# Homo sapiens DCAF1, DDB1- and CUL4-associated factor 1 [Q9Y4B6] (entries 1 to 282 of 564)

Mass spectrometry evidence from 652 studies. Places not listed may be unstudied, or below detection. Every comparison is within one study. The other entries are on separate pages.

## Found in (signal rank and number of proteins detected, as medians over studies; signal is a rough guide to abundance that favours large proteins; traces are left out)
  SK-MEL-2 cells; rank 280 of 6600 (1 study)
  D283 Med cells; rank 660 of 9600 (1 study)
  RC-K8 cells; rank 760 of 7800 (1 study)
  hair shaft; rank 190 of 440 (1 study)
  JJN-3 cells; rank 940 of 8400 (1 study)
  MDA-MB-231-LM2 cells; rank 810 of 5600 (1 study)
  testis; rank 830 of 5700 (1 study)
  NCI-H929 cells; rank 1000 of 8500 (1 study)
  1321N1 cells; rank 1500 of 11000 (1 study)
  NALM-6 cells; rank 1400 of 8100 (1 study)
  iPSC-derived neuronal cells; rank 1300 of 7600 (1 study)
  HCCLM3 cells; rank 1200 of 5800 (1 study)
  cervical squamous cell carcinoma cells; rank 1300 of 6300 (1 study)
  LM2 cells; rank 1400 of 7400 (1 study)
  glioma stem cells; rank 1600 of 8500 (2 studies, 420 to 2700)
  B cells; rank 1200 of 4900 (2 studies, 210 to 2200)
  OCI-Ly1 cells; rank 1500 of 7900 (1 study)
  KYSE-270 cells; rank 1600 of 8300 (1 study)
  T-ALL cells; rank 1300 of 4800 (2 studies, 1200 to 1300)
  LNCaP AI cells; rank 1500 of 6700 (1 study)
  NCI-H1568 cells; rank 1600 of 7200 (1 study)
  SeAx cells; rank 1100 of 3500 (1 study)
  GP2d cells; rank 1500 of 6200 (1 study)
  Caco-2 cells; rank 1600 of 7100 (2 studies, 390 to 2800)
  melanoma; rank 1600 of 7400 (2 studies, 1300 to 2000)
  MAST109 cells; rank 1800 of 8700 (1 study)
  HBLAK cells; rank 970 of 2400 (1 study)
  LS180 cells; rank 2100 of 11000 (1 study)
  iPSC-derived neural cells; rank 1800 of 8300 (1 study)
  cultured breast cell line; rank 1700 of 6900 (1 study)
  LM3 cells; rank 1500 of 5300 (1 study)
  MEL202 R625G-DEG cells; rank 1800 of 7900 (1 study)
  lymphoma cell lines; rank 2000 of 9100 (1 study)
  temporal artery; rank 1300 of 4200 (1 study)
  A549 cells (Homo sapiens with Simian adenovirus Y25 with Severe acute respiratory syndrome coronavirus 2); rank 1600 of 6400 (1 study)
  BT-20 cells; rank 1900 of 8100 (1 study)
  LS1034 cells; rank 1800 of 7900 (1 study)
  K029A cells; rank 1700 of 6600 (1 study)
  CHME3 cells; rank 1300 of 3800 (1 study)
  urothelial tumoroids; rank 1300 of 3800 (1 study)
  RKO cells; rank 1600 of 5600 (8 studies, middle half 1400 to 1900)
  mammary epithelial and breast cancer cell lines; rank 1400 of 4300 (1 study)
  KCNR cells; rank 2000 of 8700 (1 study)
  293T cells (Homo sapiens with Severe acute respiratory syndrome coronavirus 2); rank 1900 of 7600 (1 study)
  293T cells; rank 1900 of 7600 (1 study)
  NB1 cells; rank 2000 of 8300 (2 studies, 1300 to 2700)
  occipital artery; rank 1500 of 4200 (1 study)
  CD34+ bone marrow cells; rank 1500 of 4100 (1 study)
  low-grade serous ovarian cancer cells; rank 1300 of 3400 (1 study)
  THP-1 macrophages (Homo sapiens with Vaccinia virus); rank 2000 of 7200 (1 study)
  SD-1 cells; rank 1800 of 5700 (1 study)
  SUM159PT cells; rank 1900 of 6400 (3 studies, 1200 to 2200)
  AML blasts; rank 1700 of 5000 (1 study)
  MKL-1 cells (Homo sapiens with Merkel cell polyomavirus); rank 1500 of 3900 (1 study)
  giant cell tumor of bone cells; rank 2000 of 7000 (1 study)
  N/TERT-1 keratinocytes; rank 2000 of 6900 (1 study)
  HFFF-TERT fibroblasts (Homo sapiens with human cytomegalovirus); rank 1800 of 5800 (1 study)
  KBM-7 cells; rank 2100 of 7500 (1 study)
  HPAC cells; rank 1900 of 6100 (1 study)
  fibroblasts (Homo sapiens with Human betaherpesvirus 5); rank 2000 of 6900 (1 study)
  P12-ICHIKAWA cells; rank 1400 of 3300 (1 study)
  LP-1 cells; rank 2200 of 8100 (1 study)
  Caki-1 cells; rank 1400 of 3400 (1 study)
  SaOS-2 cells; rank 1800 of 5400 (2 studies, 1400 to 2300)
  SU.86.86 cells; rank 2200 of 7900 (1 study)
  MDA-MB-468 cells; rank 2000 of 6700 (3 studies, 1400 to 2800)
  neural stem cells; rank 2300 of 8400 (2 studies, 2200 to 2400)
  HCT116 cells; rank 1900 of 5600 (30 studies, middle half 1400 to 2200)
  NB4 cells; rank 1900 of 6000 (1 study)
  U2OS cells; rank 2000 of 6400 (15 studies, middle half 1800 to 2400)
  KG-1 cells; rank 2000 of 6000 (1 study)
  MOLT-4 cells; rank 1900 of 5600 (2 studies, 1400 to 2400)
  Merkel cell carcinoma xenograft tumor (Homo sapiens with Mus musculus); rank 2600 of 11000 (1 study)
  CD34+ hematopoietic stem/progenitor cells; rank 2100 of 7000 (1 study)
  SEM cells; rank 2300 of 8100 (1 study)
  NCI-H660 cells; rank 2500 of 9500 (1 study)
  lung; rank 2600 of 9800 (2 studies, 2200 to 2900)
  Huh7 cells (Homo sapiens with Severe acute respiratory syndrome coronavirus 2); rank 2300 of 7600 (1 study)
  OVCAR-8 cells; rank 2100 of 6300 (2 studies, 1600 to 2600)
  ALL-SIL cells; rank 1500 of 3300 (1 study)
  HaCaT cells (Homo sapiens with Human alphaherpesvirus 1); rank 2100 of 6600 (1 study)
  JeKo-1 cells; rank 2000 of 5500 (1 study)
  CCRF-CEM cells; rank 1600 of 3600 (1 study)
  ovarian clear cell carcinoma cells; rank 2100 of 6100 (1 study)
  fibroblasts (Homo sapiens with Murine respirovirus); rank 2300 of 7300 (1 study)
  cultured cancer cells; rank 2500 of 8300 (1 study)
  SUP-T1 cells; rank 1500 of 3100 (1 study)
  LOUCY cells; rank 1600 of 3600 (1 study)
  MD55A3 cells; rank 2400 of 7700 (1 study)
  HT-1080 cells; rank 2200 of 6200 (4 studies, 2000 to 2700)
  memory T cells; rank 2000 of 5500 (1 study)
  TIG-3 cells; rank 2200 of 6700 (1 study)
  ACHN cells; rank 1600 of 3400 (1 study)
  skeletal muscle fibers; rank 1600 of 3200 (1 study)
  KG-1a cells; rank 2100 of 6000 (1 study)
  Ewing sarcoma xenograft tumors (Homo sapiens with Mus musculus); rank 2100 of 5600 (1 study)
  U1 cells (Homo sapiens with Human immunodeficiency virus 1); rank 2200 of 6400 (1 study)
  KARPAS-45 cells; rank 1600 of 3400 (1 study)
  KM12 cells; rank 2100 of 5500 (2 studies, 1600 to 2600)
  ventricular zone; rank 1400 of 2600 (1 study)
  OE33 cells; rank 2100 of 5500 (1 study)
  Burkitt lymphoma tumor; rank 2000 of 4900 (1 study)
  colon cancer cells; rank 2200 of 6100 (1 study)
  naive T cells; rank 2100 of 5400 (1 study)
  THP-1 macrophages; rank 2100 of 5500 (3 studies, 1900 to 3600)
  OCI-AML2 cells; rank 2100 of 5200 (2 studies, 1700 to 2500)
  Mast97 cells; rank 2700 of 8700 (1 study)
  VCaP cells; rank 2400 of 7100 (1 study)
  Huh7 cells (Homo sapiens with MERS coronavirus); rank 2400 of 6900 (1 study)
  AMO-1 cells; rank 1800 of 3900 (2 studies, 1700 to 1900)
  A375 cells; rank 2300 of 6100 (11 studies, middle half 1900 to 2800)
  heart left ventricle; rank 2200 of 5500 (1 study)
  induced regulatory T cells; rank 1700 of 3500 (1 study)
  LX-2 cells; rank 2500 of 7300 (2 studies, 1800 to 3200)
  iPSC-derived midbrain progenitor cells; rank 2400 of 6700 (1 study)
  Calu-3 cells (Homo sapiens with Severe acute respiratory syndrome coronavirus 2); rank 2500 of 7400 (4 studies, 1900 to 3500)
  SW1463 cells; rank 2700 of 8600 (1 study)
  MCF-7 cells; rank 2400 of 6600 (17 studies, middle half 2000 to 3200)
  EOL-1 cells; rank 2300 of 5900 (1 study)
  HEK293 cells; rank 2500 of 7100 (30 studies, middle half 1800 to 3100)
  bone marrow plasma cells; rank 2300 of 5900 (1 study)
  PEER cells; rank 1700 of 3400 (1 study)
  T2 cells; rank 2000 of 4700 (1 study)
  activated CD4+ T cells; rank 1800 of 3400 (1 study)
  A549 cells (Homo sapiens with Influenza A virus); rank 2800 of 8600 (3 studies, 1600 to 4600)
  trophectoderm-like cells; rank 2800 of 8600 (1 study)
  OPM-2 cells; rank 2700 of 8100 (1 study)
  MOLT-16 cells; rank 1800 of 3400 (1 study)
  HSB-2 cells; rank 1800 of 3300 (1 study)
  fibroblastic foci; rank 1600 of 2700 (1 study)
  HAP1 cells; rank 2600 of 7100 (11 studies, middle half 2400 to 3600)
  umbilical vein endothelial cells; rank 1600 of 2900 (1 study)
  HEL92.1.7 cells; rank 2300 of 5800 (1 study)
  KMS-34 cells; rank 2100 of 4700 (1 study)
  ARPE-19 cells; rank 2800 of 8300 (1 study)
  MCF7-TR cells; rank 1700 of 3100 (1 study)
  SIG-M5 cells; rank 2300 of 5800 (1 study)
  urothelial tumor cells; rank 1900 of 3700 (1 study)
  SK-MEL-28 cells; rank 3200 of 11000 (1 study)
  HT-29 cells; rank 2800 of 8300 (4 studies, 1500 to 4200)
  iPSC-derived microglia; rank 2500 of 6700 (2 studies, 2000 to 3100)
  SKM-1 cells; rank 2400 of 6000 (1 study)
  RS4;11 cells; rank 2400 of 5800 (1 study)
  MNT-1 cells; rank 2400 of 5800 (2 studies, 2100 to 2600)
  iPSC-derived macrophages; rank 3000 of 9100 (1 study)
  stem cell-derived islets; rank 2100 of 4700 (1 study)
  A549-hACE2 cells (Homo sapiens with Severe acute respiratory syndrome coronavirus 2); rank 2600 of 6700 (1 study)
  PSN1 cells; rank 3000 of 8900 (1 study)
  A549-hACE2 cells; rank 2600 of 6700 (1 study)
  osteosarcoma cells; rank 2700 of 7100 (1 study)
  AsPC-1 cells; rank 2300 of 5300 (2 studies, 2100 to 2600)
  skin tumor; rank 2600 of 6500 (1 study)
  cortical plate; rank 1600 of 2600 (1 study)
  MM.1S cells; rank 2400 of 5600 (8 studies, middle half 2300 to 2800)
  SW480 cells; rank 2600 of 6700 (8 studies, middle half 2200 to 3300)
  U251 cells; rank 2600 of 6600 (2 studies, 2300 to 2900)
  SK-BR-3 cells; rank 2400 of 5700 (2 studies, 1400 to 3400)
  Kasumi-1 cells; rank 2200 of 4500 (3 studies, 1900 to 2500)
  A549 cells (Homo sapiens with Human adenovirus C serotype 5); rank 2400 of 5600 (1 study)
  Huh7 cells (Homo sapiens with SARS coronavirus); rank 2600 of 6500 (1 study)
  SK-MEL-147 cells; rank 2900 of 8000 (1 study)
  MDA-MB-231 cells; rank 2500 of 5700 (19 studies, middle half 1800 to 3000)
  RPTEC/TERT1 cells; rank 2100 of 4000 (1 study)
  embryoid bodies; rank 2800 of 7200 (1 study)
  SW620 cells; rank 2700 of 6700 (4 studies, 1800 to 3700)
  TEX cells; rank 2800 of 6800 (1 study)
  HFFF2 cells (Homo sapiens with Human betaherpesvirus 5); rank 2800 of 6800 (1 study)
  COR-L24 cells; rank 3100 of 8500 (1 study)
  glioblastoma cells; rank 3200 of 8700 (2 studies, 1800 to 4500)
  Flp-In 293 cells; rank 3000 of 7700 (1 study)
  midbrain organoids; rank 2700 of 6300 (1 study)
  MelJuSo cells; rank 2800 of 6700 (1 study)
  HEK293T cells; rank 2600 of 5700 (33 studies, middle half 1800 to 3000)
  Calu-3 cells; rank 3000 of 7400 (2 studies, 2400 to 3500)
  H9 embryonic stem cells; rank 2300 of 4600 (1 study)
  iPSC-derived neurons; rank 3100 of 8100 (3 studies, 3100 to 5300)
  A431 cells; rank 3100 of 8000 (2 studies, 2600 to 3600)
  SNU-C5 cells (Homo sapiens with Escherichia coli); rank 3300 of 9100 (1 study)
  Caki-2 cells; rank 2000 of 3300 (1 study)
  cortical organoids; rank 2600 of 5400 (2 studies, 2500 to 2700)
  medulloblastoma tumor; rank 3200 of 8300 (1 study)
  SET-2 cells; rank 2700 of 5900 (1 study)
  WaGa cells (Homo sapiens with Merkel cell polyomavirus); rank 2300 of 4200 (1 study)
  sperm; rank 2400 of 4500 (4 studies, 1500 to 3600)
  A549-ACE2 cells (Homo sapiens with Severe acute respiratory syndrome coronavirus 2); rank 2500 of 5200 (3 studies, 2500 to 3000)
  A549-ACE2 cells; rank 2500 of 5100 (3 studies, 2500 to 3000)
  induced pluripotent stem cells; rank 3100 of 7700 (12 studies, middle half 2800 to 3700)
  kidney tubulointerstitium; rank 2900 of 6800 (1 study)
  HaCaT cells; rank 3200 of 8400 (3 studies, 2300 to 4000)
  T cells; rank 2500 of 4800 (4 studies, 1300 to 2600)
  colon organoids; rank 2600 of 5400 (2 studies, 1600 to 3700)
  medulloblastoma; rank 3100 of 7700 (2 studies, 3100 to 3200)
  iPSC-derived retinal pigment epithelium; rank 3100 of 7600 (1 study)
  HEK293T cells (Homo sapiens with Severe acute respiratory syndrome coronavirus 2); rank 2600 of 5200 (1 study)
  SH-SY5Y cells; rank 3100 of 7500 (11 studies, middle half 2400 to 3900)
  OCI-AML5 cells; rank 2800 of 5900 (1 study)
  dentate gyrus; rank 2500 of 4900 (1 study)
  low-grade serous ovarian carcinoma cell lines; rank 2700 of 5500 (1 study)
  GAMG cells; rank 3100 of 7000 (2 studies, 2600 to 3500)
  MOLM-13 cells; rank 3200 of 7600 (2 studies, 2600 to 3800)
  BT-474 cells; rank 2800 of 5800 (4 studies, 1600 to 4400)
  BLM cells; rank 3200 of 7700 (1 study)
  T-REx-293 cells; rank 3100 of 7100 (2 studies, 2600 to 3600)
  PL-21 cells; rank 2800 of 5700 (1 study)
  Panc 10.05 cells; rank 2700 of 5500 (1 study)
  NT2-D1 cells; rank 2600 of 5000 (1 study)
  Huh7 cells; rank 3200 of 7400 (6 studies, 2300 to 4300)
  A549 cells (Homo sapiens with Influenza B virus); rank 2700 of 5300 (1 study)
  SNU-C5 cells; rank 3300 of 8000 (1 study)
  urothelial cells (Homo sapiens with BK polyomavirus); rank 3200 of 7500 (1 study)
  PLB-985 cells; rank 2900 of 5900 (1 study)
  THP-1 cells; rank 2900 of 6000 (10 studies, middle half 2500 to 3100)
  MIA PaCa-2 cells; rank 2900 of 6100 (7 studies, 2000 to 3300)
  T47D cells; rank 2800 of 5700 (4 studies, 1700 to 3800)
  skin fibroblasts; rank 2400 of 4100 (1 study)
  A-498 cells; rank 3200 of 7400 (1 study)
  OVCAR-3 cells; rank 3500 of 8700 (2 studies, 2900 to 4100)
  cancer cell lines; rank 3100 of 6900 (2 studies, 2200 to 4000)
  HL-60 cells; rank 2900 of 5800 (2 studies, 2200 to 3500)
  U937 cells; rank 2900 of 5800 (5 studies, 1300 to 2900)
  bladder cancer cell lines; rank 2600 of 4900 (1 study)
  neurons; rank 2800 of 5800 (1 study)
  placental villi; rank 2100 of 3200 (1 study)
  ML-2 cells; rank 2900 of 5800 (1 study)
  peripheral blood leukocytes; rank 2400 of 4100 (1 study)
  synovial membrane; rank 3200 of 7000 (1 study)
  urothelial cells; rank 3300 of 7500 (1 study)
  fibroblasts; rank 3200 of 7300 (3 studies, 2300 to 4400)
  breast tumor; rank 2900 of 5800 (2 studies, 2500 to 3300)
  HEK293 Flp-In cells; rank 3500 of 8400 (1 study)
  CD4+CCR6+ T cells; rank 2700 of 5000 (1 study)
  QBI-293 cells; rank 3200 of 7000 (1 study)
  PeTa cells; rank 2300 of 3700 (1 study)
  colorectal cancer organoids; rank 3000 of 6200 (1 study)
  Flp-In T-REx 293 cells; rank 3500 of 8300 (1 study)
  OCI-AML3 cells; rank 2500 of 4300 (3 studies, 2200 to 3000)
  pancreatic cancer cells; rank 3200 of 7000 (2 studies, 2900 to 3500)
  double-positive cells; rank 2900 of 5800 (1 study)
  renal proximal tubular epithelial cells; rank 3300 of 7500 (1 study)
  ME-1 cells; rank 2900 of 5800 (1 study)
  peripheral blood mononuclear cells; rank 3000 of 6100 (4 studies, 2200 to 3700)
  UM-UC-3 cells; rank 2800 of 5200 (1 study)
  gastric cancer cell lines; rank 3400 of 7500 (1 study)
  MCF7 and T47D cells; rank 3300 of 7400 (1 study)
  U-87 MG cells; rank 3400 of 7900 (2 studies, 2400 to 4500)
  induced neurons; rank 3400 of 7600 (3 studies, 2300 to 4800)
  PC-3 cells; rank 3300 of 7200 (6 studies, 2100 to 4400)
  renal proximal tubular epithelial cells (Homo sapiens with BK polyomavirus); rank 3400 of 7500 (1 study)
  imBMEP-A cells; rank 2300 of 3500 (1 study)
  Caco-2 cells (Homo sapiens with Severe acute respiratory syndrome coronavirus 2); rank 2800 of 5200 (3 studies, 2400 to 3300)
  telencephalic organoids; rank 3000 of 5900 (1 study)
  A375R cells; rank 3000 of 5600 (1 study)
  embryonic stem cells; rank 3300 of 7200 (5 studies, 1600 to 4600)
  bone marrow mesenchymal stem cells; rank 3300 of 7100 (1 study)
  HepG2 cells; rank 3400 of 7400 (14 studies, middle half 2400 to 3800)
  Jurkat cells; rank 3200 of 6500 (13 studies, middle half 2200 to 3400)
  granulosa cells; rank 2800 of 5200 (2 studies, 2000 to 3700)
  CD8+ CAR-T cells; rank 3200 of 6400 (1 study)
  pancreatic islets; rank 3000 of 5800 (2 studies, 2000 to 4000)
  enteroids; rank 3200 of 6300 (1 study)
  MM6 cells; rank 3100 of 5900 (1 study)
  cancer-associated fibroblasts; rank 3300 of 6700 (2 studies, 3000 to 3600)
  mammary xenograft tumor (Homo sapiens with Mus musculus); rank 3600 of 8100 (1 study)
  LNCaP cells; rank 3500 of 7600 (2 studies, 3100 to 4000)
  HD-MB03 cells; rank 2700 of 4300 (2 studies, 2500 to 2800)
  fibroblasts (Homo sapiens with human cytomegalovirus); rank 3300 of 6600 (1 study)
  pancreatic neuroendocrine neoplasm; rank 3400 of 7000 (1 study)
  1BR3-hTERT cells; rank 3500 of 7400 (1 study)
  RPMI-8226 cells; rank 3200 of 6200 (2 studies, 2900 to 3500)
  pancreatic tumor; rank 3700 of 8200 (2 studies, 3600 to 3800)
  HFFF-TERT fibroblasts (Homo sapiens with Human betaherpesvirus 5); rank 3400 of 7000 (2 studies, 3100 to 3700)
  diffuse intrinsic pontine glioma cells; rank 2600 of 4100 (1 study)
  K562 cells; rank 3300 of 6500 (18 studies, middle half 2500 to 3700)
  kidney tubular epithelial cells; rank 3900 of 9200 (1 study)
  colorectal tumor; rank 3700 of 8000 (2 studies, 2100 to 5300)
  hTERT RPE-1 cells; rank 3600 of 7800 (2 studies, 3500 to 3800)
  mesenchymal stem cells; rank 3500 of 7200 (2 studies, 3100 to 3900)
  Ramos cells; rank 3400 of 6600 (1 study)
  hepatocytes; rank 3000 of 5200 (2 studies)
  SCC13 cells; rank 2800 of 4400 (1 study)
  patient-derived glioblastoma cells; rank 2700 of 4100 (1 study)
  SK-HEP-1 cells; rank 2500 of 3600 (1 study)